Title: Protein phosphatase 4, regulatory subunit 3A (Ppp4r3a) in Rattus norvegicus

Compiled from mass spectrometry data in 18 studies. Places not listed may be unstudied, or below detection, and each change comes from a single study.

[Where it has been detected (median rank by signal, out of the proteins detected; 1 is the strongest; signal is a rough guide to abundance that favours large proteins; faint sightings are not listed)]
• prostate [rank 210 of 3900 (1 study)]
• heart primordium [rank 1100 of 7200 (1 study)]
• primitive heart tube [rank 1400 of 7100 (1 study)]
• INS-1E cells [rank 2500 of 10000 (1 study)]
• spermatocytes [rank 2000 of 4300 (1 study)]
• PC12 cells [rank 1900 of 3900 (1 study)]
• NR8383 cells [rank 2400 of 6000 (1 study)]
• neurointermediate lobe of pituitary [rank 2800 of 7400 (2 studies, 1900 to 3600)]
• spermatids [rank 2200 of 4200 (1 study)]
• cultured neuronal cells [rank 2700 of 6300 (1 study)]
• thymus [rank 2300 of 3800 (1 study)]
• INS-1 cells [rank 3000 of 5000 (1 study)]
• Sertoli cells [rank 2800 of 4400 (1 study)]
• bone marrow mesenchymal stromal cells [rank 3800 of 7300 (1 study)]
• kidney tubules [rank 3600 of 5900 (1 study)]
• kidney [rank 4200 of 7600 (2 studies, 3500 to 4800)]
• glomerulus [rank 4200 of 6200 (1 study)]

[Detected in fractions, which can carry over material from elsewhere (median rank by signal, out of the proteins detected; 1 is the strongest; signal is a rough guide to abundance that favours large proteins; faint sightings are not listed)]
• INS-1E cells, membranes [rank 1800 of 9300 (1 study)]

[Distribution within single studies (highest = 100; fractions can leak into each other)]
• fractions of INS-1E cells: membranes 100, whole 73, cytoplasm 52, nucleus 24

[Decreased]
• angiotumoroids of primary rat breast tumor cells co-cultured with adipose-derived microvascular fragments in low-attachment culture vs spheroids of rat adipose-derived microvascular fragments grown in low-attachment culture; angiotumoroid (tumor cells plus microvascular fragments) vs microvascular fragment spheroid: 1.7x (n=4)
• membrane-enriched fraction of rat L6 myoblast cell line differentiated into myotubes; 7-day myotubes vs undifferentiated myoblasts: 1.3x (n=3)

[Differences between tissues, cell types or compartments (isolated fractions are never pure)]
• Rattus norvegicus INS-1E cells; cytoplasm vs total lysate: 1.7x lower (n=3)
• Rattus norvegicus INS-1E cells; nucleus vs total lysate: 3.2x lower (n=3)

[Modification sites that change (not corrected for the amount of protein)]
• S662 phosphorylation (D4ABC4): differentiated rat L6 myotubes; aripiprazole vs untreated: 2.9x higher (n=4)
• S665 phosphorylation (D4ABC4): differentiated rat L6 myotubes; hyperosmotic stress vs untreated: 6.1x lower (n=3)